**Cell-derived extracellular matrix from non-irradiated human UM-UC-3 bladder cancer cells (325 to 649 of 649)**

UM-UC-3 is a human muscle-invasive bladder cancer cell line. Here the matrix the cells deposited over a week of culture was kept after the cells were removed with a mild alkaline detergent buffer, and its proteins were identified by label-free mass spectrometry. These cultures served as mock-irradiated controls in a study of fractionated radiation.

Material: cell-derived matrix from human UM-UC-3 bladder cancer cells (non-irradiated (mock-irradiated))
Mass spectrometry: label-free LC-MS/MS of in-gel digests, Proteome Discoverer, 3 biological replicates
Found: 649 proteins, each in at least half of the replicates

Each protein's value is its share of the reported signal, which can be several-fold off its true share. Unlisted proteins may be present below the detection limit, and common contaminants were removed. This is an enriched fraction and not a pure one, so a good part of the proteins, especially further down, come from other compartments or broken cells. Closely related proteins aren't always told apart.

rank	symbol	amount (ppm)	seen_in	known_location
325	STAU1	79	2/3	cytoplasm and rough endoplasmic reticulum
326	FLII	79	2/3	nucleus and cytoplasm
327	TOP1	76	3/3	nucleus and nucleolus
328	WNT7B	75	3/3	secreted and extracellular space
329	MYO1D	75	3/3	cytoplasm and perikaryon
330	HSP90AB1	75	3/3	cytoplasm and melanosome
331	ALDOA	74	3/3	cytoplasm and myofibril
332	ATP5F1EP2	72	3/3	mitochondrion
333	FARSA	72	3/3	cytoplasm
334	NCAN	71	3/3	secreted
335	NQO1	69	3/3	cytoplasm and cytosol
336	CPN1	69	3/3	secreted and extracellular space
337	DHX9	69	3/3	nucleus and nucleoplasm
338	NDUFS1	67	2/3	mitochondrion
339	SNRNP200	66	2/3	nucleus
340	SEPTIN9	66	3/3	cytoplasm and cytoskeleton
341	TCIRG1	65	3/3	membrane
342	RAB35	64	3/3	cell membrane and membrane
343	HNRNPUL2	64	3/3	nucleus
344	POLDIP3	64	3/3	nucleus and cytoplasm
345	COL18A1	63	3/3	secreted and extracellular space
346	ACTR3	62	3/3	cytoplasm and cytoskeleton
347	PABPN1	62	3/3	nucleus and cytoplasm
348	VAPA	61	3/3	endoplasmic reticulum and cell membrane
349	SVIL	61	3/3	cell membrane and cytoplasm
350	SLC1A5	60	3/3	cell membrane and melanosome
351	CANX	60	3/3	endoplasmic reticulum and mitochondrion
352	SAMM50	60	3/3	mitochondrion and cytoplasm
353	FHL1	60	3/3	cytoplasm and nucleus
354	PES1	59	3/3	nucleus and nucleolus
355	BASP1	59	3/3	cell membrane and cell projection
356	COL5A2	57	3/3	secreted and extracellular space
357	DDX5	57	3/3	nucleus and nucleolus
358	L1CAM	56	3/3	cell membrane and cell projection
359	LAMB1	55	3/3	secreted and extracellular space
360	RPL34	55	3/3	cytoplasm and cytosol
361	CAPZA1	54	3/3	cytoplasm and cytoskeleton
362	CFAP20	54	2/3	nucleus and cytoplasm
363	MAGED2	54	3/3	
364	TCP1	53	2/3	cytoplasm and cytosol
365	NAA15	53	3/3	cytoplasm and nucleus
366	JUP	53	3/3	cell junction and adherens junction
367	RUVBL2	53	3/3	nucleus and nucleoplasm
368	C1QTNF3	52	2/3	secreted
369	OLA1	51	3/3	cytoplasm and nucleus
370	PFKP	51	3/3	cytoplasm
371	CAPZB	51	2/3	cytoplasm and cytoskeleton
372	RBIS	51	3/3	nucleus and nucleolus
373	STOML2	50	2/3	cell membrane and mitochondrion
374	PCBP2	49	3/3	nucleus and cytoplasm
375	SND1	49	3/3	cytoplasm and nucleus
376	STT3B	49	3/3	endoplasmic reticulum
377	AP2M1	49	3/3	cell membrane and membrane
378	MARCKS	48	2/3	cell membrane and cytoplasm
379	KTN1	48	3/3	endoplasmic reticulum
380	CHCHD3	47	3/3	mitochondrion and cytoplasm
381	RAB14	47	3/3	recycling endosome and early endosome membrane
382	RALY	46	3/3	nucleus
383	CDH13	45	3/3	cell membrane and cytoplasm
384	ADAMTS15	45	3/3	secreted and extracellular space
385	TLN2	45	2/3	cytoplasm and cell junction
386	COPB2	45	2/3	cytoplasm and cytosol
387	LBR	44	3/3	nucleus and endoplasmic reticulum
388	NNT	44	3/3	mitochondrion
389	SLC25A11	43	3/3	mitochondrion
390	CAPNS1	43	3/3	cytoplasm and cell membrane
391	RPL18	43	2/3	cytoplasm and cytosol
392	CAP1	42	3/3	cell membrane
393	NTN4	42	3/3	secreted and extracellular space
394	ACO1	42	3/3	cytoplasm and cytosol
395	RPL35A	42	3/3	cytoplasm
396	GLG1	42	3/3	Golgi and cytoplasm
397	MAPK1	41	2/3	cytoplasm and cytoskeleton
398	RTN4	41	3/3	endoplasmic reticulum and cell membrane
399	ITGB5	41	2/3	cell membrane
400	MAGT1	41	3/3	cell membrane and endoplasmic reticulum
401	PRDX1	38	3/3	cytoplasm and melanosome
402	EIF2S3	38	3/3	cytoplasm and cytosol
403	CCT3	38	3/3	cytoplasm
404	RALA	38	3/3	cell membrane and cleavage furrow
405	HNRNPA2B1	36	3/3	nucleus and nucleoplasm
406	UQCRC1	36	3/3	mitochondrion
407	CELSR1	36	2/3	cell membrane
408	IARS1	36	3/3	cytoplasm and cytosol
409	CSRP1	36	3/3	nucleus
410	SFN	36	3/3	cytoplasm and nucleus
411	PRPSAP1	36	3/3	
412	MYOF	36	3/3	cell membrane and nucleus
413	ADH5	36	3/3	cytoplasm
414	ARPC1A	36	3/3	cytoplasm and cytoskeleton
415	PABPC1	35	2/3	cytoplasm and stress granule
416	DPP4	35	3/3	secreted and cell membrane
417	RPLP0	35	3/3	nucleus and cytoplasm
418	CFI	35	3/3	secreted and extracellular space
419	RDX	35	3/3	cell membrane and cytoplasm
420	HELZ2	35	3/3	cytoplasm
421	DDX27	35	3/3	nucleus and nucleolus
422	TPI1	34	3/3	cytoplasm
423	EFEMP1	34	2/3	secreted and extracellular space
424	RAB7A	34	3/3	cytoplasmic vesicle and phagosome membrane
425	MARCKSL1	34	2/3	cytoplasm and cytoskeleton
426	EEF1A2	34	3/3	endoplasmic reticulum
427	HNRNPK	34	2/3	cytoplasm and nucleus
428	MT-CO2	33	3/3	mitochondrion
429	EIF2S1	33	3/3	cytoplasm and stress granule
430	GTF2I	33	2/3	cytoplasm and nucleus
431	DEK	33	3/3	nucleus
432	ITPRID2	33	2/3	cytoplasm
433	G3BP1	33	3/3	cytoplasm and cytosol
434	ABCF1	33	2/3	cytoplasm and nucleus
435	TMPO	32	2/3	nucleus and cytoplasm
436	DDX6	32	3/3	cytoplasm and p-body
437	RRAS	31	2/3	cell membrane
438	EEF1G	31	3/3	
439	FASN	31	3/3	cytoplasm and melanosome
440	PFN1	30	2/3	cytoplasm and cytoskeleton
441	SEPTIN7	30	2/3	cytoplasm and chromosome
442	TMEM214	29	3/3	endoplasmic reticulum
443	RAB1A	29	2/3	Golgi and endoplasmic reticulum
444	H1-10	29	3/3	nucleus and chromosome
445	KCNAB2	29	3/3	cytoplasm and membrane
446	RRAS2	28	3/3	cell membrane and Golgi
447	UQCRC2	28	3/3	mitochondrion
448	RPN1	28	2/3	endoplasmic reticulum and melanosome
449	RAB11A	28	3/3	cell membrane and endosome membrane
450	GNB4	28	2/3	
451	S100A6	28	3/3	nucleus and cytoplasm
452	ZNF593	27	2/3	nucleus and nucleolus
453	LAMC2	27	3/3	secreted and extracellular space
454	ACTG1	27	2/3	cytoplasm and cytoskeleton
455	CLTC	26	3/3	cytoplasmic vesicle membrane and membrane
456	C3	26	3/3	secreted and cell surface
457	LTBP2	26	3/3	secreted and extracellular space
458	PTBP1	26	3/3	nucleus
459	GANAB	25	3/3	endoplasmic reticulum and Golgi
460	HSPA9	25	3/3	mitochondrion and nucleus
461	GAR1	25	3/3	nucleus and nucleolus
462	DDX56	25	2/3	nucleus and nucleolus
463	EHD4	25	2/3	early endosome membrane and recycling endosome membrane
464	GHITM	25	2/3	mitochondrion
465	C11orf98	24	3/3	
466	PYGL	24	3/3	cytoplasm and cytosol
467	SSBP1	24	3/3	mitochondrion
468	LRPPRC	24	3/3	mitochondrion and nucleus
469	NF1	24	2/3	nucleus and nucleolus
470	NOP16	23	3/3	nucleus and nucleolus
471	SBDS	23	3/3	cytoplasm and nucleus
472	DECR2	23	3/3	peroxisome
473	CORO1C	23	2/3	cell membrane and cell projection
474	DHCR7	23	3/3	endoplasmic reticulum
475	THOC2	23	2/3	nucleus and cytoplasm
476	ATP6V0C	22	3/3	cytoplasmic vesicle and clathrin-coated vesicle membrane
477	ASS1	22	3/3	cytoplasm and cytosol
478	PLD1	22	3/3	cytoplasm and perinuclear region
479	HABP2	22	3/3	secreted
480	EMD	21	3/3	nucleus
481	DYNC1H1	21	2/3	cytoplasm and cytoskeleton
482	RTCB	21	2/3	nucleus and cytoplasm
483	HLA-A	21	2/3	cell membrane and endoplasmic reticulum
484	PRPF19	21	3/3	nucleus and nucleoplasm
485	NGF	21	2/3	secreted and endosome lumen
486	DDX3X	21	2/3	cell membrane and nucleus
487	SNRPA	20	3/3	nucleus
488	RALB	20	3/3	cell membrane and midbody
489	DSG2	20	2/3	cell membrane and cell junction
490	RPN2	20	2/3	endoplasmic reticulum
491	LGALS8	20	2/3	cytoplasmic vesicle and cytoplasm
492	CCT8	20	3/3	cytoplasm and cytoskeleton
493	EIF3A	20	3/3	cytoplasm
494	PARP1	20	2/3	chromosome and nucleus
495	SLC16A1	19	2/3	cell membrane and basolateral cell membrane
496	CCT5	19	3/3	cytoplasm and cytoskeleton
497	SEMA3D	19	3/3	secreted
498	ALDH9A1	18	3/3	cytoplasm and cytosol
499	PLAUR	18	3/3	cell membrane and cell projection
500	DRG2	18	3/3	nucleus and cytoplasm
501	EHD1	18	2/3	recycling endosome membrane and early endosome membrane
502	H1-3	18	2/3	nucleus and chromosome
503	EMG1	17	3/3	nucleus and nucleolus
504	RAB8B	17	3/3	cell membrane and cytoplasmic vesicle
505	EIF4A3	17	3/3	nucleus and cytoplasm
506	THOC5	17	3/3	nucleus and cytoplasm
507	PDIA3	17	2/3	endoplasmic reticulum and melanosome
508	MORF4L2	16	2/3	nucleus
509	HNRNPH1	16	2/3	nucleus and nucleoplasm
510	GPRC5A	16	2/3	cell membrane and cytoplasmic vesicle membrane
511	SNU13	16	3/3	nucleus and nucleolus
512	PTP4A2	16	3/3	cell membrane and early endosome
513	FBLN1	15	2/3	secreted and extracellular space
514	MGP	15	3/3	secreted
515	CSE1L	15	3/3	cytoplasm and nucleus
516	KPNB1	15	3/3	cytoplasm and nucleus
517	FXR1	15	3/3	cytoplasm and cytoplasmic ribonucleoprotein granule
518	SEC61B	15	3/3	endoplasmic reticulum
519	MFGE8	14	2/3	membrane and secreted
520	DKC1	14	2/3	nucleus and nucleolus
521	ARPC2	14	3/3	cytoplasm and cytoskeleton
522	FGF5	14	3/3	secreted
523	ARPC3	14	2/3	cytoplasm and cytoskeleton
524	MYO6	14	2/3	Golgi and nucleus
525	HP1BP3	14	3/3	nucleus and chromosome
526	RAB1B	13	3/3	cytoplasm and membrane
527	CRIP2	13	3/3	
528	DRG1	13	2/3	nucleus and cytoplasm
529	CCT6A	13	3/3	cytoplasm
530	TPM3	13	3/3	cytoplasm and cytoskeleton
531	CORO1A	13	3/3	cytoplasm and cytoskeleton
532	LYN	13	3/3	cell membrane and nucleus
533	CTNND1	13	3/3	cell junction and adherens junction
534	AFG3L2	13	3/3	mitochondrion
535	FAM120A	13	3/3	cytoplasm and cell membrane
536	ITPR2	13	3/3	endoplasmic reticulum and cytoplasmic vesicle
537	APRT	13	2/3	cytoplasm
538	NEXN	12	3/3	cytoplasm and cytoskeleton
539	VCL	12	3/3	cell membrane and cell junction
540	MARK2	12	3/3	cell membrane and cytoplasm
541	RCC1	12	2/3	nucleus and chromosome
542	SLC25A24	12	3/3	mitochondrion
543	ATP5PB	12	3/3	mitochondrion
544	LYZ	12	2/3	secreted
545	CCT2	12	3/3	cytoplasm
546	ARPC4	12	2/3	cytoplasm and cytoskeleton
547	CBR1	11	3/3	cytoplasm
548	LUC7L2	11	3/3	nucleus and nucleoplasm
549	SRP68	11	2/3	cytoplasm and nucleus
550	SMC4	11	2/3	nucleus and cytoplasm
551	RRP9	11	2/3	nucleus and nucleolus
552	NCKAP1	11	2/3	cell membrane and cell projection
553	KRT19	10	2/3	
554	DDX21	10	3/3	nucleus and nucleolus
555	CKAP5	10	2/3	cytoplasm and cytoskeleton
556	GPC1	10	2/3	cell membrane and endosome
557	MELTF	10	2/3	cell membrane
558	SEC62	10	3/3	endoplasmic reticulum
559	CAPN5	10	2/3	
560	HM13	9.9	3/3	endoplasmic reticulum and membrane
561	MAP4	9.9	3/3	cytoplasm and cytoskeleton
562	WSCD1	9.7	3/3	Golgi
563	RPS28	9.7	3/3	cytoplasm and cytosol
564	MRPL16	9.6	2/3	mitochondrion
565	COL1A1	9.5	2/3	secreted and extracellular space
566	PSMC5	9.5	3/3	cytoplasm and nucleus
567	ACADVL	9.3	2/3	mitochondrion
568	SPTBN1	9.2	2/3	cytoplasm and cytoskeleton
569	OAS3	9.2	2/3	cytoplasm and nucleus
570	PRPSAP2	9.1	3/3	
571	RNH1	9.1	2/3	cytoplasm and nucleus
572	DAD1	9.1	2/3	endoplasmic reticulum
573	TRIM25	9.1	3/3	cytoplasm and stress granule
574	RIPOR3	9	2/3	
575	MARS1	8.8	2/3	cytoplasm and cytosol
576	NUMA1	8.7	3/3	nucleus and nucleoplasm
577	MBOAT7	8.6	2/3	endoplasmic reticulum
578	H3-7	8.6	2/3	nucleus and chromosome
579	AP2B1	8.5	3/3	cell membrane and membrane
580	RFTN1	8.5	2/3	cell membrane and cytoplasm
581	ADAMTS19	8.3	2/3	secreted and extracellular space
582	TFAM	8.3	3/3	mitochondrion
583	PLSCR1	8.2	2/3	cell membrane and nucleus
584	VCP	8.1	3/3	cytoplasm and cytosol
585	COL12A1	7.9	2/3	secreted and extracellular space
586	TMED10	7.7	3/3	endoplasmic reticulum and Golgi
587	KIDINS220	7.7	2/3	membrane and late endosome
588	FGF2	7.5	3/3	secreted and nucleus
589	CHMP5	7.4	3/3	cytoplasm and cytosol
590	ARF5	7.3	3/3	Golgi and cytoplasm
591	PSMC2	7.3	2/3	cytoplasm
592	AP2A1	7.1	3/3	cell membrane and membrane
593	HACD2	7	2/3	endoplasmic reticulum
594	SERBP1	6.9	2/3	cytoplasm and nucleus
595	SLIT2	6.8	2/3	secreted
596	NOP56	6.7	2/3	nucleus and nucleolus
597	RPSA	6.4	2/3	cell membrane and cytoplasm
598	SEPTIN2	6.4	2/3	cytoplasm and cytoskeleton
599	GREM2	6.3	3/3	secreted
600	NAT10	6.1	2/3	nucleus and nucleolus
601	SERPINE2	6	2/3	secreted and extracellular space
602	RAB5A	5.5	2/3	cell membrane and early endosome membrane
603	EIF3L	5.4	2/3	cytoplasm
604	SDC4	5.3	2/3	membrane and secreted
605	CTSD	5.2	2/3	lysosome and melanosome
606	EIF3E	5.2	2/3	cytoplasm and nucleus
607	SLC12A2	5.2	3/3	basolateral cell membrane
608	APMAP	5.1	2/3	membrane
609	ZDHHC5	5.1	2/3	cell membrane and synapse
610	SHMT1	5	2/3	cytoplasm
611	RSPRY1	4.7	2/3	secreted
612	STT3A	4.7	2/3	endoplasmic reticulum
613	MEGF6	4.5	2/3	secreted
614	ROCK1	4.4	2/3	cytoplasm and cytoskeleton
615	YWHAE	4.1	2/3	nucleus and cytoplasm
616	COL4A6	4	2/3	secreted and extracellular space
617	BCAP31	4	2/3	endoplasmic reticulum
618	CTNNB1	3.7	2/3	cytoplasm and nucleus
619	MYBBP1A	3.6	2/3	cytoplasm and nucleus
620	CAT	3.6	2/3	peroxisome
621	HSD17B12	3.6	2/3	endoplasmic reticulum
622	PKP1	3.5	2/3	cell junction and desmosome
623	NPPB	3.4	3/3	secreted
624	SAMHD1	3.3	2/3	nucleus and chromosome
625	AKR1C1	3.3	2/3	cytoplasm and cytosol
626	PCBP1	3	2/3	nucleus and cytoplasm
627	UGDH	3	2/3	
628	SLK	2.8	2/3	cytoplasm
629	DNASE1L1	2.7	2/3	endoplasmic reticulum
630	RPL36	2.7	2/3	cytoplasm and cytosol
631	YWHAQ	2.7	2/3	cytoplasm
632	BUB3	2.5	2/3	nucleus and chromosome
633	LARS1	2.4	2/3	cytoplasm
634	MTHFD1	2.1	2/3	cytoplasm
635	PSMD2	2.1	2/3	
636	TRIM28	2	2/3	nucleus
637	MACF1	2	2/3	cytoplasm and cytoskeleton
638	LGALS3BP	1.9	2/3	secreted and extracellular space
639	RBM39	1.8	2/3	nucleus
640	ACTN4	1.8	2/3	nucleus and cytoplasm
641	NHSL3	1.7	2/3	
642	DNAJC8	1.6	2/3	nucleus
643	SDC3	1.6	2/3	cell membrane
644	POF1B	1.6	2/3	cell junction and tight junction
645	RANBP2	1.4	2/3	nucleus and nuclear pore complex
646	NOP2	1.4	2/3	nucleus and nucleolus
647	DEFA1	1.2	2/3	secreted
648	ALDH18A1	1.1	2/3	mitochondrion
649	ERMP1	1	2/3	endoplasmic reticulum